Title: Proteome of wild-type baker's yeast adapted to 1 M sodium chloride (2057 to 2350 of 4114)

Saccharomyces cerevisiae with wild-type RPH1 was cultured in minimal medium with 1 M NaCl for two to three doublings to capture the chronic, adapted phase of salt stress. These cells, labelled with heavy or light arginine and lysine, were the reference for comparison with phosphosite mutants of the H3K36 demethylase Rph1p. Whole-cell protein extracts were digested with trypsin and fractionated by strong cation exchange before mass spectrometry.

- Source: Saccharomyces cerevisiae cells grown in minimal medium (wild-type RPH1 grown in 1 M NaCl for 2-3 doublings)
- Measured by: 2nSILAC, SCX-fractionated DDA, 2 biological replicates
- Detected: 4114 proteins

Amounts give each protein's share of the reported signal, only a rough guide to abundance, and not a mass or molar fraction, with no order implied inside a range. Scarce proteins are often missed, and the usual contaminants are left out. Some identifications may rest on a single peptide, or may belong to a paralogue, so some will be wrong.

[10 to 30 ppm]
- ADE8
- ADR1
- AIM34
- AIM4
- AIM46
- AKR1
- ALE1
- ALG11
- APL3
- APM1
- APM3
- ARC15
- ARE2
- ARP4
- ASK1
- ATG13
- ATG19
- ATG20
- ATG21
- ATG27
- ATG9
- BBP1
- BCH2
- BET3
- BMT6
- BOL1
- BOS1
- BUD21
- BUR2
- CBP6
- CCC1
- CDC123
- CDC31
- CHS2
- CIA1
- CKI1
- CMK1
- COG7
- COX12
- COX15
- CPR7
- CRH1
- CUE4
- CUP2
- CUS1
- CWC2
- DAD3
- DCR2
- DEG1
- DGK1
- DID4
- DIP5
- DNF2
- DOA1
- DOA4
- DOG2
- DPH5
- DPH6
- DRS1
- DSL1
- DYN2
- EAP1
- ECM32
- ECM38
- EDC1
- EDC3
- EFR3
- EGH1
- EKI1
- ELF1
- EMC4
- ERG12
- ERJ5
- ERO1
- FAL1
- FAP7
- FAR10
- FIP1
- FMN1
- FOL3
- FTR1
- FYV8
- GEA2
- GET1
- GID7
- GPI13
- GRC3
- GRX3
- GYP6
- HAA1
- HCS1
- HEM4
- HIF1
- HOL1
- HTZ1
- IBD2
- IES6
- INO80
- IPI3
- IRC21
- ITC1
- KAR3
- LDB19
- LEM3
- LRP1
- LSB1
- LSM7
- MAD1
- MAM33
- MCA1
- MDS3
- MET18
- MET4
- MET7
- MEX67
- MFT1
- MIC19
- MIL1
- MNL2
- MOB1
- MOG1
- MPM1
- MRPL3
- MST1
- MTR2
- NGR1
- NNF1
- NTH2
- NUP53
- OPI1
- OTU2
- PAC10
- PAM17
- PBP4
- PCC1
- PCT1
- PEX1
- PEX30
- PFD1
- PGA2
- PHO86
- PIS1
- PMT6
- PNO1
- POL3
- POP2
- PRP11
- PRP8
- PSR1
- PTP3
- RCO1
- RFC5
- RKM1
- RME1
- ROK1
- RPA14
- RPA43
- RPF1
- RPN14
- RRP4
- RRP8
- RSC3
- RSC58
- RSM23
- RSN1
- RTT102
- RTT107
- RXT3
- SAP1
- SAP190
- SAP30
- SAS3
- SCC2
- SCT1
- SCW4
- SDH6
- SDS23
- SEC9
- SET1
- SFH1
- SIT4
- SLM4
- SLY1
- SMC4
- SMM1
- SMP3
- SND1
- SNF2
- SNU114
- SPE1
- SPO14
- SPT7
- SRP102
- SSB2
- SSH1
- SSL2
- STO1
- SWA2
- SWC4
- SWI6
- TAF1
- TAF9
- TAP42
- TED1
- TES1
- TFB3
- TGL3
- THI20
- TIM23
- TMN3
- TOH1
- TOS7
- TPT1
- TRM112
- TRM2
- TRM732
- TRS120
- TY2B-DR2
- UBC4
- UBR1
- URB1
- UTH1
- UTP11
- UTP9
- UTR2
- VAC14
- VHS3
- VOA1
- VPH2
- WHI5
- WSC2
- YAH1
- YBL029C-A
- YBP1
- YDR391C
- YER010C
- YGL082W
- YHR033W
- YHR122W
- YHR138C
- YIL002W-A
- YIL055C
- YLR225C
- YLR413W
- YMC1
- YNL194C
- YOR020W-A
- YPP1
- YPR010C-A
- ZDS2

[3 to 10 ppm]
- ANB1
- AST1
- ATP12
- BET4
- BNI4
- BPL1
- BTS1
- CAB4
- CAC2
- CBF2
- COQ4
- COQ6
- CTR86
- ELO3
- ERV29
- FYV4
- GNT1
- HIR3
- HSU1
- KEX2
- LSM8
- NAB6
- PBY1
- PEA2
- RAD52
- REE1
- RGD2
- SEC22
- SET5
- SMC2
- SNU56
- SOP4
- TAD1
- TGL4
- TOR2
- TRM9
- UBP8
- ULS1
- UTP23
- VPS54
- YGL117W
- YJL133C-A
- YKL069W
- YOR1